## Proteome of mitochondria isolated from Candida albicans cells (rows 1–199 of 1996)

Mitochondria were isolated from cultured cells of the diploid fungal pathogen Candida albicans, and their proteins were digested and identified by mass spectrometry. The sample comes from a study of the mitochondrial exoribonuclease complex mtEXO, the organelle's main RNA-degrading machinery, which in yeasts is built from an RNA helicase (Suv3) and a 3'-5' exoribonuclease (Dss1).

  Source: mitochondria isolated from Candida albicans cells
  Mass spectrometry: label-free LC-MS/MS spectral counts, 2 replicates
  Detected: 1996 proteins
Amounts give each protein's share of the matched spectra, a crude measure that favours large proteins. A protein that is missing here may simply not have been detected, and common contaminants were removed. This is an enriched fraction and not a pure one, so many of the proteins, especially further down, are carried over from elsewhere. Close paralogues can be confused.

  ATP synthase subunit alpha (ATP1) [A0A1D8PDC4] | 2.1%
  ATP synthase subunit beta (ATP2) [A0A1D8PKZ9] | 1.7%
  Aldehyde dehydrogenase (NAD(P)(+)) (ALD5) [A0A1D8PGT5] | 1.4%
  Heat shock protein SSC1, mitochondrial (SSC1) [P83784] | 1.3%
  Elongation factor 1-alpha 1 (TEF1) [P0CY35] | 1.2%
  Cytochrome b-c1 complex reductase subunit, mitochondrial (COR1) [A0A1D8PP59] | 1.1%
  Aconitate hydratase, mitochondrial (ACO1) [P82611] | 0.99%
  Mitochondrial outer membrane protein porin (POR1) [P83781] | 0.92%
  ADP/ATP translocase (PET9) [Q5A516] | 0.91%
  Heat shock protein 60, mitochondrial (HSP60) [O74261] | 0.73%
  Dihydrolipoyl dehydrogenase (LPD1) [Q59RQ6] | 0.73%
  Cytochrome b-c1 complex subunit 2, mitochondrial (QCR2) [P83782] | 0.67%
  Succinate dehydrogenase [ubiquinone] flavoprotein subunit, mitochondrial (SDH12) [Q5A1E8] | 0.66%
  2-oxoglutarate dehydrogenase, mitochondrial (KGD1) [A0A1D8PJ26] | 0.59%
  Ketol-acid reductoisomerase, mitochondrial (ILV5) [A0A1D8PPG7] | 0.59%
  Isocitrate dehydrogenase (IDH2) [A0A1D8PGS5] | 0.58%
  Mitochondrial thiamine pyrophosphate carrier 1 (MIR1) [Q5AP79] | 0.54%
  Isocitrate dehydrogenase (IDH1) [A0A1D8PEM5] | 0.54%
  Citrate synthase (CIT1) [A0A1D8PSH3] | 0.54%
  Succinate--CoA ligase (LSC2) [A0A1D8PTB5] | 0.52%
  Malate dehydrogenase (MDH1-1) [Q5AMP4] | 0.52%
  Acyl-coenzyme A oxidase (POX1-3) [Q5AJD9] | 0.5%
  Elongation factor Tu (TUF1) [Q5ABC3] | 0.5%
  Peroxisomal hydratase-dehydrogenase-epimerase (FOX2) [A0A1D8PJ13] | 0.49%
  Peroxisomal catalase (CAT1) [O13289] | 0.47%
  NADH-ubiquinone oxidoreductase 78 kDa subunit, mitochondrial (CAALFM_CR10140WA) [A0A1D8PU51] | 0.47%
  Acetyl-CoA hydrolase (ACH1) [P83773] | 0.45%
  ATP synthase subunit gamma (ATP3) [A0A1D8PRY3] | 0.44%
  Cytochrome c peroxidase, mitochondrial (CCP1) [Q5AEN1] | 0.37%
  Succinate--CoA ligase (LSC1) [Q5A8X6] | 0.36%
  Mitochondrial outer membrane protein OM14 C-terminal domain-containing protein (CAALFM_C101490WA) [Q5A8Z9] | 0.36%
  ATP-dependent RNA helicase eIF4A (TIF1) [P87206] | 0.36%
  Aspartate transaminase (AAT1) [A0A1D8PHC9] | 0.35%
  Lipid-binding protein (PIL1) [A0A1D8PDD1] | 0.35%
  Glycerol-3-phosphate dehydrogenase (GUT2) [A0A1D8PMP1] | 0.34%
  Pyruvate dehydrogenase E1 component subunit alpha (PDA1) [Q5A0Z9] | 0.33%
  Acetyltransferase component of pyruvate dehydrogenase complex (LAT1) [Q5AGX8] | 0.33%
  Csp37p (CSP37) [Q5A9D4] | 0.33%
  Elongation factor 3 (CEF3) [P25997] | 0.33%
  ATP synthase subunit 5, mitochondrial (ATP5) [Q5A7P7] | 0.32%
  Endoplasmic reticulum chaperone BIP (KAR2) [A0A1D8PG96] | 0.32%
  Elongation factor 2 (EFT2) [Q5A0M4] | 0.32%
  Pyrimidine-specific carbamoyl phosphate synthase-aspartate carbamoyl transferase (URA2) [A0A1D8PTD1] | 0.32%
  Acetyl-CoA carboxylase (ACC1) [A0A1D8PRR7] | 0.32%
  NADH dehydrogenase [ubiquinone] flavoprotein 1, mitochondrial (NDH51) [Q59TD5] | 0.3%
  Pyruvate dehydrogenase E1 component subunit beta (PDB1) [Q5A5V6] | 0.3%
  Nuc2p (NUC2) [Q5AH07] | 0.29%
  NAD-dependent epimerase/dehydratase domain-containing protein (CAALFM_C301610WA) [A0A1D8PJA6] | 0.29%
  Cytochrome c oxidase subunit 2 (COX2) [Q9B8D8] | 0.28%
  Heat shock protein 90 homolog (HSP90) [P46598] | 0.28%
  fumarate hydratase (FUM12) [A0A1D8PKV4] | 0.27%
  dihydrolipoyllysine-residue succinyltransferase (KGD2) [A0A1D8PTH3] | 0.27%
  Multiple drug resistance-associated protein-like transporter 1 (MLT1) [Q5A762] | 0.26%
  Glycine cleavage system P protein (GCV2) [A0A1D8PE97] | 0.26%
  Translocase of outer membrane 40 kDa subunit (TOM40) [Q5AH14] | 0.25%
  acetyl-CoA C-acyltransferase (POT1) [A0A1D8PRL6] | 0.25%
  Hsp70 chaperone Ssb (SSB1) [Q5A397] | 0.25%
  Long-chain fatty acid-CoA ligase (FAA4) [A0A1D8PU56] | 0.25%
  Carnitine O-acetyltransferase, mitochondrial (CAT2) [Q5AMQ5] | 0.25%
  protein disulfide-isomerase (PDI1) [A0A1D8PR99] | 0.24%
  Cytochrome c oxidase subunit 6, mitochondrial (COX6) [A0A1D8PH08] | 0.24%
  ATP synthase subunit 4 (ATP4) [Q59ZE0] | 0.23%
  NADH dehydrogenase [ubiquinone] iron-sulfur protein 3, mitochondrial (ALI1) [A0A1D8PJ73] | 0.23%
  Fumarate reductase (OSM2) [Q5AKX2] | 0.23%
  Multifunctional fusion protein (PUT2) [Q5AK46] | 0.22%
  Succinate dehydrogenase [ubiquinone] iron-sulfur subunit, mitochondrial (SDH2) [Q59QN7] | 0.22%
  MICOS complex subunit MIC60 (MIC60) [Q5A044] | 0.22%
  DNA-directed RNA polymerase (RPO41) [A0A1D8PCA4] | 0.22%
  Cytochrome c oxidase subunit Va (COX5) [Q5APK5] | 0.21%
  Cytochrome c oxidase subunit 4, mitochondrial (COX4) [Q5ALV5] | 0.21%
  Malate synthase (MLS1) [Q5APD2] | 0.21%
  Slk19p (KER1) [Q5ADT0] | 0.21%
  Uncharacterized protein (CAALFM_C202310WA) [A0A1D8PGJ9] | 0.2%
  Hexose transporter (HGT6) [Q5AD47] | 0.2%
  Adenylate kinase (ADK1) [Q5A4Q1] | 0.2%
  Medium-chain fatty acid-CoA ligase (FAA21) [A0A1D8PJI7] | 0.2%
  NADH:ubiquinone reductase (non-electrogenic) (NDE1) [Q5AEC9] | 0.2%
  NADH-cytochrome b5 reductase 2 (MCR1) [Q59M70] | 0.19%
  Cytochrome b-c1 complex catalytic subunit, mitochondrial (CYT1) [A0A1D8PHA3] | 0.19%
  Lipid-binding protein (LSP1) [Q59KV8] | 0.19%
  Serine hydroxymethyltransferase (SHM1) [A0A1D8PRB3] | 0.18%
  Glyceraldehyde-3-phosphate dehydrogenase (TDH3) [Q5ADM7] | 0.18%
  Meiotic sister chromatid recombination protein 1 (CAALFM_CR09140CA) [A0A1D8PTW2] | 0.18%
  Obg-like ATPase 1 (YBN5) [A0A1D8PDE8] | 0.18%
  Acetolactate synthase (ILV2) [A0A1D8PJF9] | 0.18%
  Ion-transporting P-type ATPase (SPF1) [Q59Q34] | 0.18%
  Actin (ACT1) [A0A1D8PFR4] | 0.17%
  alcohol dehydrogenase (ADH1) [A0A1D8PP43] | 0.17%
  Sphingolipid C9-methyltransferase (MTS1) [Q5APD4] | 0.17%
  Asr2p (ASR2) [A0A1D8PTU7] | 0.17%
  Isocitrate dehydrogenase (IDP1) [A0A1D8PHH7] | 0.17%
  Phm7p (PHM7) [A0A1D8PI19] | 0.17%
  Isoleucine biosynthesis protein (MMD1) [A0A1D8PDX5] | 0.17%
  ATP synthase subunit d, mitochondrial (ATP7) [Q59PV8] | 0.16%
  NADH-ubiquinone oxidoreductase (CAALFM_CR02620CA) [Q5A222] | 0.16%
  Mis12p (MIS12) [A0A1D8PRL4] | 0.16%
  D-arabinono-1,4-lactone oxidase (ALO1) [O93852] | 0.16%
  Mitochondrial aspartate-glutamate transporter AGC1 (AGC1) [Q5AL11] | 0.16%
  Uncharacterized protein (CAALFM_C105660CA) [A0A1D8PDK7] | 0.16%
  homoisocitrate dehydrogenase (LYS12) [Q5A9D9] | 0.16%
  Lon protease homolog, mitochondrial (PIM1) [Q5A6N1] | 0.15%
  Cytochrome c oxidase subunit (COX13) [Q5ALV9] | 0.15%
  Ubiquitin-ribosomal protein eS31 fusion protein (UBI3) [Q5A109] | 0.15%
  Cytochrome b-c1 complex subunit 7, mitochondrial (QCR7) [Q5ABS1] | 0.15%
  Aspartate aminotransferase (AAT21) [Q59N40] | 0.15%
  Protein channel (TOM70) [Q59LZ5] | 0.15%
  Peptidyl-prolyl cis-trans isomerase (CPR3) [Q5ALM6] | 0.15%
  Coatomer subunit alpha (CAALFM_C301720CA) [A0A1D8PJB0] | 0.15%
  High-affinity glucose transporter 1 (HGT1) [A0A1D8PCL1] | 0.15%
  M-AAA protease subunit (CAALFM_C200700WA) [Q5AD10] | 0.15%
  Uncharacterized protein (CAALFM_C102650WA) [A0A1D8PCU5] | 0.15%
  Ribonucleoside-diphosphate reductase (RNR1) [Q5A0N3] | 0.15%
  Mitochondrial import inner membrane translocase subunit TIM44 (TIM44) [Q5A7M2] | 0.14%
  Cytochrome b-c1 complex subunit Rieske, mitochondrial (RIP1) [A0A1D8PJX3] | 0.14%
  Mitochondrial import receptor subunit TOM20 (TOM20) [Q5AIA0] | 0.14%
  Alpha-1,4 glucan phosphorylase (GPH1) [A0A1D8PQQ3] | 0.14%
  Heat shock protein SSA2 (SSA2) [P46587] | 0.14%
  Lanosterol 14-alpha demethylase (ERG11) [P10613] | 0.14%
  1,3-beta-glucan synthase (GSC1) [A0A1D8PCT0] | 0.14%
  Dihydroorotate dehydrogenase (quinone), mitochondrial (URA9) [Q874I4] | 0.14%
  Acyl-coenzyme A oxidase (PXP2) [Q5AJD6] | 0.14%
  Mitochondrial 15S rRNA processing factor CCM1 (PPR4) [A0A1D8PN34] | 0.14%
  Uncharacterized protein (CAALFM_C200400CA) [A0A1D8PG37] | 0.14%
  Sterol 24-C-methyltransferase (ERG6) [O74198] | 0.14%
  V-type proton ATPase subunit B (VMA2) [Q59PT0] | 0.14%
  Phospholipid/glycerol acyltransferase domain-containing protein (CAALFM_C209070CA) [A0A1D8PIC6] | 0.14%
  Nucleoside diphosphate kinase (YNK1) [Q5AG68] | 0.14%
  Cytochrome c (CYC1) [P53698] | 0.13%
  Type I HSP40 co-chaperone (YDJ1) [A0A1D8PSQ3] | 0.13%
  C-22 sterol desaturase ERG5 (ERG5) [G1UB11] | 0.13%
  Trp99p (TRP99) [A0A1D8PDN3] | 0.13%
  Prohibitin (PHB1) [Q59SS4] | 0.13%
  GTP-binding protein RHO1 (RHO1) [O42825] | 0.13%
  acetyl-CoA C-acyltransferase (FOX3) [Q5AJ90] | 0.13%
  Elongation factor G, mitochondrial (MEF1) [Q5AL45] | 0.13%
  Hexokinase-2 (HXK2) [P83776] | 0.13%
  Uncharacterized protein (CAALFM_C111200WA) [A0A1D8PF42] | 0.13%
  Coatomer subunit gamma (SEC21) [A0A1D8PDE3] | 0.13%
  6-phosphogluconate dehydrogenase, decarboxylating (GND1) [A0A1D8PFS4] | 0.13%
  Glycolipid 2-alpha-mannosyltransferase 1 (MNT1) [Q00310] | 0.12%
  Ferrochelatase (HEM15) [Q59U72] | 0.12%
  Mam33p (MAM33) [A0A1D8PRG4] | 0.12%
  Mitochondrial thiamine pyrophosphate carrier 1 (YHM1) [A0A1D8PPR4] | 0.12%
  Single-stranded DNA-binding protein (RIM1) [Q5AA01] | 0.12%
  Phosphoglycerate kinase (PGK1) [P46273] | 0.12%
  Aminomethyltransferase (GCV1) [A0A1D8PPW9] | 0.12%
  Cysteine synthase 1 (CAALFM_C704210CA) [A0A1D8PRJ1] | 0.12%
  Trans-hexaprenyltranstransferase (CAALFM_CR00570WA) [A0A1D8PRR4] | 0.12%
  Malate dehydrogenase (MDH1-3) [Q5A5S6] | 0.12%
  Phosphatidyl synthase (SRG1) [A0A1D8PNE5] | 0.12%
  Mitochondrial 54S ribosomal protein YmL3 (MRPL3) [Q5A798] | 0.12%
  ATP-dependent RNA helicase SUB2 (SUB2) [A0A1D8PKZ3] | 0.12%
  Mitochondrial 37S ribosomal protein PET123 (CAALFM_C600550WA) [Q59NG6] | 0.12%
  ADP-ribosylation factor (ARF2) [Q5AND9] | 0.12%
  Protein FMP52, mitochondrial (FMP52) [Q5AP65] | 0.12%
  ATP synthase subunit delta, mitochondrial (ATP16) [A0A1D8PUD2] | 0.12%
  Cdr4p (CDR4) [A0A1D8PE84] | 0.12%
  Acetyl-coenzyme A synthetase 2 (ACS2) [Q8NJN3] | 0.12%
  2,4-dienoyl-CoA reductase [(3E)-enoyl-CoA-producing] (CAALFM_C102270CA) [A0A1D8PCP4] | 0.12%
  Uridylate kinase (URA6) [Q59KZ3] | 0.12%
  Coatomer subunit beta (SEC26) [Q5A6M6] | 0.11%
  pH-responsive protein 1 (PHR1) [P43076] | 0.11%
  Acetyl-CoA acetyltransferase (ERG10) [A0A1D8PH52] | 0.11%
  Altered inheritance of mitochondria protein 9, mitochondrial (AIM9) [Q5A922] | 0.11%
  Mitochondrial 37S ribosomal protein MRPS35 (CAALFM_C205300CA) [A0A1D8PHE0] | 0.11%
  Large ribosomal subunit protein mL38 (CAALFM_C203560CA) [Q5AHD3] | 0.11%
  Small ribosomal subunit protein uS4m (CAALFM_CR04140WA) [Q5A6Q6] | 0.11%
  Uncharacterized protein (TCB3) [A0A1D8PCX0] | 0.11%
  Mitochondrial thiamine pyrophosphate carrier 1 (CRC1) [Q5A967] | 0.11%
  enoyl-[acyl-carrier-protein] reductase (ETR1) [A0A1D8PIW1] | 0.11%
  Electron transfer flavoprotein-ubiquinone oxidoreductase (CAALFM_C501960CA) [A0A1D8PNB3] | 0.11%
  Vacuolar protein sorting-associated protein 1 (VPS1) [A0A1D8PN45] | 0.11%
  Glutamine--fructose-6-phosphate aminotransferase [isomerizing] (GFA1) [P53704] | 0.11%
  Dihydrolipoamide dehydrogenase-binding protein of pyruvate dehydrogenase complex (PDX1) [Q5AKV6] | 0.11%
  Mrs7p (MRS7) [A0A1D8PCG9] | 0.11%
  Complex 1 LYR protein domain-containing protein (CAALFM_C100700WA) [Q5ABD5] | 0.11%
  Probable NADPH dehydrogenase (CAALFM_C601420CA) [Q5A4J9] | 0.11%
  Polyadenylate-binding protein, cytoplasmic and nuclear (PAB1) [Q5AI15] | 0.11%
  Thioredoxin peroxidase (PRX1) [Q5A5A0] | 0.11%
  Mss51p (MSS51) [A0A1D8PU44] | 0.11%
  Large ribosomal subunit protein uL23m (MRP20) [A0A1D8PCJ1] | 0.11%
  ATP-binding cassette transporter (SNQ2) [A0A1D8PQ95] | 0.11%
  Probable electron transfer flavoprotein subunit beta (CAALFM_CR09510CA) [A0A1D8PTZ6] | 0.11%
  NADH-ubiquinone oxidoreductase subunit NUO2 (NUO2) [Q5AEI1] | 0.11%
  Dolichyl-phosphate-mannose--protein mannosyltransferase 2 (PMT2) [Q5ADM9] | 0.1%
  Histone H4 (HHF1) [Q59VN4] | 0.1%
  I-AAA protease (YME1) [A0A1D8PME0] | 0.1%
  V-type proton ATPase subunit (VMA6) [A0A1D8PKX3] | 0.1%
  AAA family ATPase (AFG3) [Q5AJC2] | 0.1%
  Dolichyl-phosphate-mannose--protein mannosyltransferase 1 (PMT1) [O74189] | 0.1%
  Eukaryotic translation initiation factor 3 subunit C (NIP1) [Q5AML1] | 0.1%
  Small ribosomal subunit protein mS29 (CAALFM_C602370CA) [A0A1D8PPW1] | 0.1%
  Heat shock protein 78, mitochondrial (HSP78) [Q96UX5] | 0.1%
  Mannose-1-phosphate guanyltransferase (MPG1) [O93827] | 0.1%
  Large ribosomal subunit protein mL50 (CAALFM_C112280CA) [Q5A3N5] | 0.1%
  Eisosome protein 1 (EIS1) [A0A1D8PJ10] | 0.1%
  Pho88p (PHO88) [A0A1D8PTX9] | 0.1%
  ATP-dependent RNA helicase DED1 (DED1) [Q5A4E2] | 0.1%
  Mitochondrial import inner membrane translocase subunit TIM50 (TIM50) [Q59W44] | 0.1%

The most abundant proteins are core mitochondrial components: ATP synthase alpha and beta subunits, cytochrome bc1 complex subunits, TCA cycle enzymes such as aconitase, citrate synthase, isocitrate dehydrogenase and 2-oxoglutarate dehydrogenase, the outer membrane porin, the ADP/ATP carrier and the matrix chaperones SSC1 and HSP60. Peroxisomal enzymes (acyl-CoA oxidase, FOX2, catalase), cytosolic translation factors, the ER chaperone BiP and plasma membrane proteins such as PIL1 are also prominent. The preparation is therefore an enriched but not pure organelle fraction.